# COX2 (Cytochrome c oxidase subunit 2) in Oryza sativa

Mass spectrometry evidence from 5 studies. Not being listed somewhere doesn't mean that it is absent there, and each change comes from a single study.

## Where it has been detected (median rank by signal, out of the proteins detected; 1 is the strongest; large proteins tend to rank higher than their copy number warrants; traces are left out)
* leaf; rank 870 of 7500 (3 studies, 210 to 2900)
* seed; rank 870 of 6000 (1 study)
* shoot; rank 1600 of 4300 (1 study)
* shoot (Oryza sativa with Rhizoctonia solani); rank 1600 of 4300 (1 study)
* seedling; rank 1700 of 4200 (1 study)

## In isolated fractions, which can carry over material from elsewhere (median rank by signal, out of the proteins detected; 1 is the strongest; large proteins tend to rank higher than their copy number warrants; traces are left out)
* shoot, extracellular vesicles; rank 770 of 3900 (1 study)
* shoot, extracellular vesicles (Oryza sativa with Rhizoctonia solani); rank 990 of 3300 (1 study)

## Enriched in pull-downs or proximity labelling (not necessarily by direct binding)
* pull-downs from native extracts of 2-week-old rice seedlings | pull-down from GPX1-overexpressing line vs wild type | 6.6x (n=3)

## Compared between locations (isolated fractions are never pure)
* Oryza sativa | seed vs leaf | 2.9x lower (n=3)